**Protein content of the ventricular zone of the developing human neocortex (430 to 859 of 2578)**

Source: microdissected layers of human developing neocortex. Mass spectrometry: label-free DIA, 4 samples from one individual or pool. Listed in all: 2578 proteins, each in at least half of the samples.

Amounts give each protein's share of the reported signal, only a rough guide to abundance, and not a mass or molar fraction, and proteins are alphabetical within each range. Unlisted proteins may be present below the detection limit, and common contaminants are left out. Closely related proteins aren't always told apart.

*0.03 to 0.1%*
ABCD3 [P28288]
ACAA2 [P42765]
ACAT1 [P24752]
ACLY [P53396]
ACOT7 [O00154]
ACTL6A [O96019]
ACTR2 [P61160]
ADAR [P55265]
ADD1 [P35611]
ADH5 [P11766]
AHCYL1 [O43865]
AKR1A1 [P14550]
AKR7A2 [O43488]
AKT3 [Q9Y243]
ALB [P02768]
ALDH2 [P05091]
ALDH3A2 [P51648]
ALDH9A1 [P49189]
APEH [P13798]
APMAP [Q9HDC9]
ARF4 [P18085]
ARG1 [P05089]
ARHGDIA [P52565]
ARL3 [P36405]
ARPC1A [Q92747]
ARPC2 [O15144]
ATP1A2 [P50993]
ATP2A2 [P16615]
BAZ1B [Q9UIG0]
BCLAF1 [Q9NYF8]
BLMH [Q13867]
BLVRA [P53004]
BSG [P35613]
BTF3L4 [Q96K17]
BZW1 [Q7L1Q6]
CALM3 [P0DP25]
CALR [P27797]
CAPRIN1 [Q14444]
CAPZA2 [P47755]
CAPZB [P47756]
CAT [P04040]
CBX5 [P45973]
CDH2 [P19022]
CENPV [Q7Z7K6]
CIRBP [Q14011]
CKAP4 [Q07065]
CLTCL1 [P53675]
CNN3 [Q15417]
COPA [P53621]
COPB1 [P53618]
COPB2 [P35606]
CPNE1 [Q99829]
CPSF1 [Q10570]
CPSF7 [Q8N684]
CRKL [P46109]
CTBP1 [Q13363]
CTNNBL1 [Q8WYA6]
CTNND1 [O60716]
CTSD [P07339]
CUL3 [Q13618]
CYCS [P99999]
CYFIP1 [Q7L576]
DCTN2 [Q13561]
DCX [O43602]
DCXR [Q7Z4W1]
DDX23 [Q9BUQ8]
DDX42 [Q86XP3]
DDX46 [Q7L014]
DKC1 [O60832]
DLST [P36957]
DNAJC8 [O75937]
DNM1L [O00429]
DNM2 [P50570]
DTYMK [P23919]
ECH1 [Q13011]
ECHS1 [P30084]
ECI1 [P42126]
EDF1 [O60869]
EEF1B2 [P24534]
EIF2S3 [P41091]
EIF3A [Q14152]
EIF3B [P55884]
EIF3C [Q99613]
EIF3F [O00303]
EIF3L [Q9Y262]
EIF4B [P23588]
EIF5 [P55010]
EIF5A [P63241]
EIF5A2 [Q9GZV4]
EMD [P50402]
ERH [P84090]
ETF1 [P62495]
ETFB [P38117]
EWSR1 [Q01844]
FARSB [Q9NSD9]
FAU [P62861]
FDFT1 [P37268]
FH [P07954]
FKBP4 [Q02790]
FUBP3 [Q96I24]
FUS [P35637]
GATAD2B [Q8WXI9]
GDI1 [P31150]
GET3 [O43681]
GMPS [P49915]
GNAS [Q5JWF2]
GNB1 [P62873]
GPD2 [P43304]
GPI [P06744]
H2BC1 [Q96A08]
HACD3 [Q9P035]
HADHA [P40939]
HADHB [P55084]
HCFC1 [P51610]
HDGF [P51858]
HINT1 [P49773]
HK1 [P19367]
HMGA2 [P52926]
HMGCS1 [Q01581]
HSD17B10 [Q99714]
HSD17B4 [P51659]
HSP90AA2P [Q14568]
HSPA4 [P34932]
HUWE1 [Q7Z6Z7]
HYOU1 [Q9Y4L1]
IARS1 [P41252]
IDI1 [Q13907]
IGF2BP3 [O00425]
IK [Q13123]
IMPDH2 [P12268]
IPO5 [O00410]
IPO7 [O95373]
IPO9 [Q96P70]
IRF2BPL [Q9H1B7]
ISYNA1 [Q9NPH2]
ITGA2 [P17301]
ITGB1 [P05556]
JPT2 [Q9H910]
KDM1A [O60341]
KHDRBS1 [Q07666]
LANCL1 [O43813]
LASP1 [Q14847]
LBR [Q14739]
LLGL1 [Q15334]
LSM2 [Q9Y333]
LSM6 [P62312]
LSM8 [O95777]
LUC7L3 [O95232]
MAGOH [P61326]
MAP4 [P27816]
MAPRE1 [Q15691]
MDC1 [Q14676]
MDH1 [P40925]
MSI1 [O43347]
MTA2 [O94776]
MYH10 [P35580]
MYH9 [P35579]
NACA [E9PAV3]
NAP1L1 [P55209]
NCOA5 [Q9HCD5]
NDRG2 [Q9UN36]
NFIB [O00712]
NIPSNAP1 [Q9BPW8]
NNT [Q13423]
NOP58 [Q9Y2X3]
NPEPPS [P55786]
NSFL1C [Q9UNZ2]
NUP188 [Q5SRE5]
NUP93 [Q8N1F7]
OLA1 [Q9NTK5]
PABPC1L [Q4VXU2]
PABPC4 [Q13310]
PAFAH1B1 [P43034]
PCNP [Q8WW12]
PDCD4 [Q53EL6]
PDHA1 [P08559]
PDHB [P11177]
PDLIM1 [O00151]
PEA15 [Q15121]
PELP1 [Q8IZL8]
PFKL [P17858]
PGAM1 [P18669]
PGK2 [P07205]
PGM1 [P36871]
PHIP [Q8WWQ0]
PITHD1 [Q9GZP4]
PKP1 [Q13835]
PMVK [Q15126]
PNN [Q9H307]
POLD1 [P28340]
POLD2 [P49005]
POLDIP3 [Q9BY77]
POLR2B [P30876]
PON2 [Q15165]
PPA2 [Q9H2U2]
PPIH [O43447]
PPP1CA [P62136]
PPP1CB [P62140]
PPP2R1A [P30153]
PPP2R1B [P30154]
PRDX3 [P30048]
PRDX4 [Q13162]
PRKCSH [P14314]
PRPF40A [O75400]
PRPF6 [O94906]
PRPS1 [P60891]
PRXL2A [Q9BRX8]
PSMA3 [P25788]
PSMA5 [P28066]
PSMB2 [P49721]
PSMB3 [P49720]
PSMB4 [P28070]
PSMC1 [P62191]
PSMC2 [P35998]
PSMC3 [P17980]
PSMC4 [P43686]
PSMC5 [P62195]
PSMD1 [Q99460]
PSMD11 [O00231]
PSMD12 [O00232]
PSMD14 [O00487]
PSMD3 [O43242]
PSMD6 [Q15008]
PSMD8 [P48556]
PTGES3 [Q15185]
PTMA [P06454]
QDPR [P09417]
RAB18 [Q9NP72]
RAC1 [P63000]
RANBP1 [P43487]
RANBP3 [Q9H6Z4]
RAP1A [P62834]
RAP1B [P61224]
RARS1 [P54136]
RBM12 [Q9NTZ6]
RBM8A [Q9Y5S9]
RDX [P35241]
RFC4 [P35249]
RFC5 [P40937]
RNH1 [P13489]
RNPS1 [Q15287]
RO60 [P10155]
RPL13AP3 [Q6NVV1]
RPL17 [P18621]
RPL19 [P84098]
RPL23 [P62829]
RPL23A [P62750]
RPL29 [P47914]
RPL34 [P49207]
RPL35 [P42766]
RPL38 [P63173]
RPN2 [P04844]
RPRD1B [Q9NQG5]
RPS12 [P25398]
RPS24 [P62847]
RRM1 [P23921]
RSL1D1 [O76021]
RTF1 [Q92541]
RTN4 [Q9NQC3]
S100A8 [P05109]
SAE1 [Q9UBE0]
SAFB [Q15424]
SBDS [Q9Y3A5]
SCRIB [Q14160]
SCRN1 [Q12765]
SEC11A [P67812]
SEC31A [O94979]
SELENOH [Q8IZQ5]
SERBP1 [Q8NC51]
SF3A1 [Q15459]
SF3A3 [Q12874]
SFXN1 [Q9H9B4]
SLC25A5 [P05141]
SMARCA4 [P51532]
SMARCB1 [Q12824]
SMARCC2 [Q8TAQ2]
SMARCE1 [Q969G3]
SMU1 [Q2TAY7]
SNRNP40 [Q96DI7]
SNRPA [P09012]
SNRPB2 [P08579]
SNU13 [P55769]
SNW1 [Q13573]
SORD [Q00796]
SOX2 [P48431]
SPTAN1 [Q13813]
SPTBN1 [Q01082]
SRI [P30626]
SRP9 [P49458]
STAG1 [Q8WVM7]
STT3A [P46977]
SUGP2 [Q8IX01]
SUGT1 [Q9Y2Z0]
SYNE2 [Q8WXH0]
TAF15 [Q92804]
TAGLN2 [P37802]
TARS1 [P26639]
TBCA [O75347]
TBCB [Q99426]
TCEA1 [P23193]
TCERG1 [O14776]
TFAM [Q00059]
TFG [Q92734]
TMED10 [P49755]
TMED9 [Q9BVK6]
TMEM33 [P57088]
TMSB4X [P62328]
TMX1 [Q9H3N1]
TNPO1 [Q92973]
TOP1MT [Q969P6]
TP53BP1 [Q12888]
TPM4 [P67936]
TPR [P12270]
TRA2A [Q13595]
TRAP1 [Q12931]
TXN [P10599]
TXNL1 [O43396]
U2SURP [O15042]
UBE2I [P63279]
UBTF [P17480]
UCHL1 [P09936]
UGGT1 [Q9NYU2]
UPF1 [Q92900]
UQCRC1 [P31930]
UQCRC2 [P22695]
USP39 [Q53GS9]
USP5 [P45974]
USP7 [Q93009]
VAPA [Q9P0L0]
VCL [P18206]
VDAC1 [P21796]
VDAC2 [P45880]
VPS26A [O75436]
VRK1 [Q99986]
WDR1 [O75083]
WDR18 [Q9BV38]
WDR82 [Q6UXN9]
XRCC1 [P18887]
XRN2 [Q9H0D6]
YBX3 [P16989]
YWHAB [P31946]
YWHAG [P61981]

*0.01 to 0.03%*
AASDHPPT [Q9NRN7]
ANXA2 [P07355]
AP1G1 [O43747]
AP2B1 [P63010]
AQR [O60306]
ARF1 [P84077]
ATIC [P31939]
ATP6V1A [P38606]
BASP1 [P80723]
BDH2 [Q9BUT1]
CDC73 [Q6P1J9]
CFDP1 [Q9UEE9]
CKAP5 [Q14008]
CLIC4 [Q9Y696]
CNP [P09543]
CRYZ [Q08257]
CSNK2A3 [Q8NEV1]
CSNK2B [P67870]
CSTF2 [P33240]
CZIB [Q9NWV4]
DECR1 [Q16698]
DTD1 [Q8TEA8]
DUT [P33316]
EIF3D [O15371]
EIF4A2 [Q14240]
EPRS1 [P07814]
ERP29 [P30040]
EXOSC2 [Q13868]
FAM98B [Q52LJ0]
FARSA [Q9Y285]
FOXK1 [P85037]
GNB2 [P62879]
GNPDA1 [P46926]
GOLGA3 [Q08378]
GPS1 [Q13098]
GRB2 [P62993]
GRHPR [Q9UBQ7]
GTF2F1 [P35269]
GTF2IRD2 [Q86UP8]
HARS1 [P12081]
HNRNPC [P07910]
ILKAP [Q9H0C8]
IMMT [Q16891]
KARS1 [Q15046]
KIF5B [P33176]
LIG3 [P49916]
LPCAT1 [Q8NF37]
LRPPRC [P42704]
LRRC59 [Q96AG4]
MAP1LC3B [Q9GZQ8]
MIF [P14174]
MPST [P25325]
MTA1 [Q13330]
MYG1 [Q9HB07]
NARS1 [O43776]
NCBP1 [Q09161]
NDUFS1 [P28331]
NRF1 [Q16656]
NSF [P46459]
NUP107 [P57740]
NXN [Q6DKJ4]
PGRMC1 [O00264]
PPM1G [O15355]
PSMC6 [P62333]
PSMD13 [Q9UNM6]
RAB14 [P61106]
RAB5C [P51148]
RAB8B [Q92930]
RAVER1 [Q8IY67]
RBM12B [Q8IXT5]
RBM17 [Q96I25]
RPA2 [P15927]
RPS29 [P62273]
SART1 [O43290]
SCCPDH [Q8NBX0]
SEPHS1 [P49903]
SIGMAR1 [Q99720]
SMC2 [O95347]
SNX3 [O60493]
SRP68 [Q9UHB9]
SUPT6H [Q7KZ85]
TRIR [Q9BQ61]
UBAP2L [Q14157]
UBE2M [P61081]
WBP11 [Q9Y2W2]
WDR5 [P61964]
YLPM1 [P49750]
ZNF512 [Q96ME7]